== Transmembrane 9 superfamily member (tm9sf4), Danio rerio ==

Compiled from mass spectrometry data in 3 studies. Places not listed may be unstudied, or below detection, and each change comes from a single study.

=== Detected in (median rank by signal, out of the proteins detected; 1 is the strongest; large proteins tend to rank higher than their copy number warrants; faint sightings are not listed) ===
  embryo [rank 1500 of 3800 (1 study)]
  PAC2 cells [rank 2700 of 6400 (1 study)]
  larval trunk [rank 3900 of 5700 (1 study)]